SMARCA5 (SWI/SNF-related matrix-associated actin-dependent regulator of chromatin subfamily A member 5), Homo sapiens (entries 1 to 249 of 997)

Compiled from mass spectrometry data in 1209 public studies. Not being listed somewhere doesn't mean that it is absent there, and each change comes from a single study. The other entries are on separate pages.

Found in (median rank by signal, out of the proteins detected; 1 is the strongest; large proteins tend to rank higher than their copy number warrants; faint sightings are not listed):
embryoid bodies	no. 72 of 7200 (1 study)
NALM-6 cells	no. 100 of 8100 (1 study)
stem cell-derived cerebral organoids	no. 96 of 5600 (1 study)
D283 Med cells	no. 130 of 9600 (1 study)
cervical squamous cell carcinoma cells	no. 120 of 6300 (1 study)
RH36 cells	no. 100 of 4300 (1 study)
MEL202 R625G-DEG cells	no. 160 of 7900 (1 study)
NCI-H1568 cells	no. 170 of 7200 (1 study)
KMS-34 cells	no. 140 of 4700 (1 study)
OCI-Ly1 cells	no. 180 of 7900 (1 study)
T2 cells	no. 150 of 4700 (1 study)
iPSC-derived neural cells	no. 200 of 8300 (1 study)
RC-K8 cells	no. 200 of 7800 (1 study)
KBM-7 cells	no. 200 of 7500 (1 study)
A549 cells (Homo sapiens with Human adenovirus C serotype 5)	no. 190 of 5600 (1 study)
MOLT-4 cells	no. 200 of 5600 (2 studies, 140 to 250)
KM12L4a cells	no. 200 of 5600 (1 study)
embryonic stem cells	no. 220 of 7100 (6 studies, 99 to 2600)
SF188 cells	no. 150 of 2800 (1 study)
SCC13 cells	no. 190 of 4400 (1 study)
293T cells (Homo sapiens with Severe acute respiratory syndrome coronavirus 2)	no. 250 of 7600 (1 study)
SK-N-BE(2) cells (Homo sapiens with Human alphaherpesvirus 3)	no. 220 of 5600 (1 study)
iPSC-derived cardioids	no. 200 of 4600 (1 study)
urothelial tumoroids	no. 180 of 3800 (1 study)
testis	no. 220 of 5700 (1 study)
proximal tubular epithelial cells	no. 240 of 6400 (1 study)
N/TERT-1 keratinocytes	no. 260 of 6900 (1 study)
HLE-B3 cells	no. 210 of 4600 (1 study)
KYSE-270 cells	no. 290 of 8300 (1 study)
OV231 cells	no. 280 of 7200 (1 study)
Ewing sarcoma xenograft tumors (Homo sapiens with Mus musculus)	no. 250 of 5600 (1 study)
SU.86.86 cells	no. 310 of 7900 (1 study)
GP2d cells	no. 270 of 6200 (1 study)
GSC456 glioblastoma stem cells	no. 300 of 7000 (1 study)
LM2 cells	no. 310 of 7400 (1 study)
cultured breast cell line	no. 300 of 6900 (1 study)
TIG-3 cells	no. 300 of 6700 (1 study)
acute myeloid leukemia cells	no. 240 of 4300 (1 study)
naive pluripotent stem cells	no. 250 of 4300 (1 study)
PEO1 cells	no. 300 of 6300 (1 study)
LNCaP-abl cells	no. 160 of 1900 (1 study)
iPSC-derived cardiac cells	no. 320 of 6800 (1 study)
Flp-In T-REx 293 cells	no. 360 of 8300 (1 study)
MAST109 cells	no. 370 of 8700 (1 study)
A549-hACE2 cells (Homo sapiens with Severe acute respiratory syndrome coronavirus 2)	no. 330 of 6700 (1 study)
A549-hACE2 cells	no. 330 of 6700 (1 study)
U1 cells (Homo sapiens with Human immunodeficiency virus 1)	no. 330 of 6400 (1 study)
iPS cells	no. 240 of 3400 (5 studies, 150 to 860)
MCF7 and T47D cells	no. 350 of 7400 (1 study)
fibroblasts (Homo sapiens with Human betaherpesvirus 5)	no. 340 of 6900 (1 study)
ovarian clear cell carcinoma cells	no. 320 of 6100 (1 study)
RD cells (Homo sapiens with Enterovirus A71)	no. 210 of 2600 (1 study)
Mast97 cells	no. 390 of 8700 (1 study)
1BR3-hTERT cells	no. 360 of 7400 (1 study)
KCNR cells	no. 410 of 8700 (1 study)
RS4;11 cells	no. 340 of 5800 (1 study)
K029A cells	no. 360 of 6600 (1 study)
JJN-3 cells	no. 410 of 8400 (1 study)
TT cells	no. 400 of 8100 (1 study)
HK-2 cells (Homo sapiens with Severe acute respiratory syndrome coronavirus 2)	no. 300 of 4300 (1 study)
NCI-H660 cells	no. 450 of 9500 (1 study)
pleura	no. 350 of 5500 (1 study)
SNU-C5 cells (Homo sapiens with Escherichia coli)	no. 440 of 9100 (1 study)
NCI-H929 cells	no. 430 of 8500 (1 study)
HSMM-C3 cells	no. 300 of 4100 (1 study)
VM-Cub-1 cells	no. 230 of 2400 (1 study)
iPSC-derived neuronal cells	no. 410 of 7600 (1 study)
Burkitt lymphoma tumor	no. 330 of 4900 (1 study)
JeKo-1 cells	no. 350 of 5500 (1 study)
peripheral blood mononuclear cells	no. 370 of 5900 (5 studies, 310 to 2700)
T-ALL cells	no. 330 of 4800 (2 studies, 200 to 470)
lymphoblastoid cells	no. 290 of 3600 (2 studies, 270 to 310)
WaGa cells (Homo sapiens with Merkel cell polyomavirus)	no. 310 of 4200 (1 study)
BPH1 cells	no. 190 of 1600 (1 study)
CD4+CCR6+ T cells	no. 350 of 5000 (1 study)
HFFF2 cells (Homo sapiens with Human betaherpesvirus 5)	no. 410 of 6800 (1 study)
LNCaP AI cells	no. 400 of 6700 (1 study)
293T cells	no. 360 of 5400 (2 studies, 240 to 490)
luminal progenitor cells	no. 380 of 5800 (1 study)
low-grade serous ovarian cancer cells	no. 290 of 3400 (1 study)
RKO cells	no. 370 of 5200 (9 studies, middle half 250 to 570)
neuroblastoma cells	no. 260 of 2700 (2 studies, 130 to 400)
peripheral blood AML blasts	no. 380 of 5500 (1 study)
urothelial tumor cells	no. 320 of 3700 (1 study)
HPB-ALL cells	no. 300 of 3200 (1 study)
SNU-C5 cells	no. 460 of 8000 (1 study)
SW1990 cells	no. 440 of 7000 (1 study)
DKFZ-BT66 cells	no. 400 of 5700 (1 study)
osteosarcoma cells	no. 460 of 7100 (1 study)
COR-L24 cells	no. 500 of 8500 (1 study)
THP-1 cells (Homo sapiens with Semliki Forest virus)	no. 380 of 4900 (1 study)
C-28/I2 cells	no. 340 of 3800 (1 study)
induced pluripotent stem cells	no. 460 of 7000 (20 studies, middle half 310 to 800)
BT-549 cells	no. 420 of 5900 (4 studies, 250 to 640)
451Lu cells	no. 350 of 4000 (1 study)
SH-SY5Y cells	no. 480 of 7100 (15 studies, middle half 240 to 910)
HAP1 cells	no. 470 of 7000 (10 studies, middle half 240 to 800)
OMM2.3 cells	no. 330 of 3300 (1 study)
1321N1 cells	no. 600 of 11000 (1 study)
cancer cell lines	no. 480 of 6900 (2 studies, 320 to 640)
HCCLM3 cells	no. 440 of 5800 (1 study)
PNT1A cells	no. 420 of 5300 (1 study)
PL-21 cells	no. 440 of 5700 (1 study)
U937 cells	no. 440 of 5400 (6 studies, 120 to 1400)
giant cell tumor of bone cells	no. 500 of 7000 (1 study)
P12-ICHIKAWA cells	no. 360 of 3300 (1 study)
KM12 cells	no. 460 of 5500 (2 studies, 360 to 560)
MDA-MB-435 cells	no. 280 of 2000 (1 study)
gastric cancer cell lines	no. 540 of 7500 (1 study)
22Rv1 cells	no. 450 of 5100 (9 studies, middle half 390 to 1200)
foreskin fibroblasts	no. 540 of 7200 (1 study)
iPSC-derived retinal pigment epithelium	no. 560 of 7600 (1 study)
LS180 cells	no. 680 of 11000 (1 study)
MM6 cells	no. 500 of 5900 (1 study)
SW480 and SW620 cells	no. 390 of 3700 (1 study)
OCI-AML2 cells	no. 470 of 5200 (2 studies, 450 to 500)
NIH:OVCAR-3 cells	no. 460 of 4900 (1 study)
breast cell lines	no. 320 of 2300 (1 study)
Panc 10.05 cells	no. 490 of 5500 (1 study)
HEL92.1.7 cells	no. 500 of 5800 (1 study)
Huh7 cells (Homo sapiens with SARS coronavirus)	no. 530 of 6500 (1 study)
ML-2 cells	no. 510 of 5800 (1 study)
CCRF-CEM cells	no. 400 of 3600 (1 study)
Mono-Mac-6 cells	no. 520 of 6000 (1 study)
Hs 578T cells	no. 500 of 5600 (2 studies, 440 to 570)
Huh7 cells (Homo sapiens with MERS coronavirus)	no. 560 of 6900 (1 study)
OCI-AML3 cells	no. 440 of 4300 (3 studies, 430 to 680)
SET-2 cells	no. 520 of 5900 (1 study)
PeTa cells	no. 410 of 3700 (1 study)
LUHMES cells	no. 470 of 4700 (2 studies, 230 to 720)
PEER cells	no. 400 of 3400 (1 study)
peripheral blood leukemia cells	no. 520 of 5600 (3 studies, 340 to 560)
Merkel cell carcinoma xenograft tumor (Homo sapiens with Mus musculus)	no. 720 of 11000 (1 study)
A673 cells	no. 540 of 5900 (2 studies, 160 to 910)
A375R cells	no. 520 of 5600 (1 study)
CD8+ CAR-T cells	no. 560 of 6400 (1 study)
NBL-S cells	no. 440 of 3900 (1 study)
SiHa cells (Homo sapiens with Human papillomavirus type 16)	no. 440 of 3900 (1 study)
UM-UC-3 cells	no. 450 of 4100 (2 studies, 430 to 470)
EOL-1 cells	no. 540 of 5900 (1 study)
CD4+ T cells	no. 510 of 5200 (4 studies, 220 to 860)
NB4 cells	no. 500 of 4900 (2 studies, 480 to 510)
pluripotent stem cells	no. 530 of 5600 (1 study)
MDA-MB-468 cells	no. 540 of 5600 (5 studies, 310 to 1200)
peripheral blood leukocytes	no. 460 of 4100 (1 study)
T-REx-293 cells	no. 610 of 7100 (2 studies, 380 to 840)
MDA-MB-231-LM2 cells	no. 540 of 5600 (1 study)
telencephalic organoids	no. 560 of 5900 (1 study)
Caco-2 cells (Homo sapiens with Severe acute respiratory syndrome coronavirus 2)	no. 520 of 5100 (4 studies, 410 to 750)
MKL-1 cells (Homo sapiens with Merkel cell polyomavirus)	no. 460 of 3900 (1 study)
CD34+ bone marrow cells	no. 480 of 4100 (1 study)
ERα-CALUX cells	no. 510 of 4700 (1 study)
MOLT-16 cells	no. 430 of 3400 (1 study)
colorectal cancer organoids	no. 590 of 6200 (3 studies, 580 to 1100)
NB1 cells	no. 690 of 8300 (2 studies, 290 to 1100)
diffuse intrinsic pontine glioma cells	no. 380 of 2600 (1 study)
low-grade serous ovarian carcinoma cell lines	no. 560 of 5500 (1 study)
HSB-2 cells	no. 440 of 3300 (1 study)
KG-1a cells	no. 590 of 6000 (1 study)
CHP-212 cells	no. 330 of 1900 (1 study)
OCI-AML5 cells	no. 590 of 5900 (1 study)
LOUCY cells	no. 460 of 3600 (1 study)
PLB-985 cells	no. 590 of 5900 (1 study)
HL-60 cells	no. 530 of 4600 (6 studies, 160 to 1500)
neural progenitor cells	no. 590 of 5700 (5 studies, 360 to 660)
cultured cancer cells	no. 710 of 8300 (1 study)
Ewing sarcoma cells	no. 670 of 7300 (1 study)
SIG-M5 cells	no. 600 of 5800 (1 study)
OV81.2 cells	no. 670 of 7200 (1 study)
CD34+ hematopoietic stem/progenitor cells	no. 660 of 7000 (1 study)
SW480 cells	no. 650 of 6500 (9 studies, middle half 440 to 980)
trophectoderm-like cells	no. 750 of 8600 (1 study)
KARPAS-45 cells	no. 470 of 3400 (1 study)
SD-1 cells	no. 610 of 5700 (1 study)
MD55A3 cells	no. 720 of 7700 (1 study)
double-positive cells	no. 620 of 5800 (1 study)
RPMI-8226 cells	no. 570 of 4900 (3 studies, 220 to 1100)
ALL-SIL cells	no. 480 of 3300 (1 study)
tumor pericytes	no. 620 of 5600 (1 study)
renal proximal tubular epithelial cells (Homo sapiens with BK polyomavirus)	no. 720 of 7500 (1 study)
ventricular zone	no. 420 of 2600 (1 study)
renal proximal tubular epithelial cells	no. 720 of 7500 (1 study)
CHLA-266 cells	no. 440 of 2700 (1 study)
urothelial cells (Homo sapiens with BK polyomavirus)	no. 720 of 7500 (1 study)
pluripotent stem cell-derived neurons	no. 540 of 4100 (1 study)
SUM159PT cells	no. 630 of 5600 (6 studies, 400 to 1100)
cerebral organoids	no. 640 of 5700 (8 studies, middle half 370 to 920)
SKM-1 cells	no. 660 of 6000 (1 study)
H9 embryonic stem cells	no. 570 of 4600 (1 study)
fibroblasts (Homo sapiens with Murine respirovirus)	no. 730 of 7300 (1 study)
A549-ACE2 cells (Homo sapiens with Severe acute respiratory syndrome coronavirus 2)	no. 640 of 5700 (3 studies, 350 to 1800)
A549-ACE2 cells	no. 640 of 5700 (3 studies, 310 to 1800)
ME-1 cells	no. 650 of 5800 (1 study)
RD cells	no. 760 of 7700 (2 studies, 190 to 1300)
HMC3 cells	no. 770 of 8100 (2 studies, 660 to 890)
brainstem organoids	no. 470 of 3000 (1 study)
BE(2)-C cells	no. 640 of 5400 (2 studies, 420 to 850)
urothelial cells	no. 750 of 7500 (1 study)
KG-1 cells	no. 670 of 6000 (1 study)
induced neurons	no. 670 of 5900 (5 studies, 350 to 1900)
Kasumi-1 cells	no. 590 of 4500 (3 studies, 460 to 590)
LS1034 cells	no. 780 of 7900 (1 study)
CHME3 cells	no. 540 of 3800 (1 study)
SK-N-SH cells (Homo sapiens with Severe acute respiratory syndrome coronavirus 2)	no. 600 of 4600 (1 study)
Expi293F cells	no. 510 of 3400 (1 study)
NLF cells	no. 530 of 3600 (1 study)
endothelial cells	no. 580 of 4300 (1 study)
tumor	no. 700 of 6200 (1 study)
SW1710 cells	no. 450 of 2500 (1 study)
OECM-1 cells	no. 730 of 6700 (1 study)
HPNE cells	no. 630 of 4900 (1 study)
Huh7 cells (Homo sapiens with Severe acute respiratory syndrome coronavirus 2)	no. 700 of 5900 (2 studies, 440 to 950)
T24 cells	no. 690 of 5700 (3 studies, 630 to 1600)
pancreatic cancer cells	no. 720 of 6300 (3 studies, 280 to 1100)
HCT116 cells	no. 660 of 5100 (32 studies, middle half 410 to 840)
ChiPS4 cells	no. 570 of 3900 (1 study)
HFFF-TERT fibroblasts (Homo sapiens with human cytomegalovirus)	no. 710 of 5800 (1 study)
neurons	no. 710 of 5800 (1 study)
UT-7 cells	no. 710 of 5900 (1 study)
MFM223 and MDA-MB-231 cells	no. 780 of 6900 (1 study)
fibroblasts	no. 770 of 6800 (5 studies, 460 to 3100)
lentoid bodies	no. 870 of 8700 (1 study)
WM239A cells	no. 790 of 7200 (1 study)
medulloblastoma	no. 820 of 7700 (2 studies, 650 to 1000)
AC16 cells (Homo sapiens with Severe acute respiratory syndrome coronavirus 2)	no. 620 of 4400 (1 study)
LNCaP cells	no. 660 of 5000 (8 studies, middle half 580 to 1200)
A549 cells (Homo sapiens with Simian adenovirus Y25 with Severe acute respiratory syndrome coronavirus 2)	no. 760 of 6400 (1 study)
AML cells	no. 720 of 5800 (4 studies, 450 to 2600)
naive T cells	no. 700 of 5400 (1 study)
HFFF2 cells	no. 780 of 6700 (1 study)
CD4+ CAR-T cells	no. 680 of 5100 (1 study)
A-498 cells	no. 700 of 5300 (2 studies, 380 to 1000)
thymus	no. 540 of 3100 (1 study)
cortical plate	no. 490 of 2600 (1 study)
HFFF-TERT fibroblasts (Homo sapiens with Human betaherpesvirus 5)	no. 830 of 7000 (2 studies, 800 to 860)
GAMG cells	no. 820 of 7000 (2 studies, 720 to 920)
low-density neutrophils	no. 560 of 3200 (1 study)
DKFZ-BT40 cells	no. 750 of 5600 (1 study)
activated CD4+ T cells	no. 590 of 3400 (1 study)
iPSC-derived cardiomyocytes	no. 780 of 6000 (7 studies, 290 to 2200)
QBI-293 cells	no. 840 of 7000 (1 study)
neural stem cells	no. 920 of 8400 (2 studies, 680 to 1200)
skin-derived mast cells	no. 650 of 4100 (1 study)
A1847 cells	no. 670 of 4400 (1 study)
U2OS cells	no. 720 of 5000 (19 studies, middle half 480 to 1200)
prostate cancer cells	no. 680 of 4500 (4 studies, 420 to 820)
glioma stem cells	no. 850 of 7000 (3 studies, 830 to 1000)
iPSC-derived neurons	no. 830 of 6600 (5 studies, 330 to 2100)
IGROV1 cells	no. 730 of 5200 (1 study)